**acs, Acetyl-coenzyme A synthetase in Yersinia pestis [Q8D1G8]**

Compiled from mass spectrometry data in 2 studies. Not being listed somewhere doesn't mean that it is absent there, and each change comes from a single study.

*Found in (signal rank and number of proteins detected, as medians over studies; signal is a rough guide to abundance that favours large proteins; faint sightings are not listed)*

flea proventriculus (Yersinia pestis with Xenopsylla cheopis); rank 160 of 1300 (1 study)
cultured cells; rank 930 of 1600 (1 study)

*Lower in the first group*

Yersinia pestis KIM10+ grown in LB broth at 21 °C to mid-exponential phase | hdfR deletion vs wild type, grown at 21 °C | 1.8× (n=5)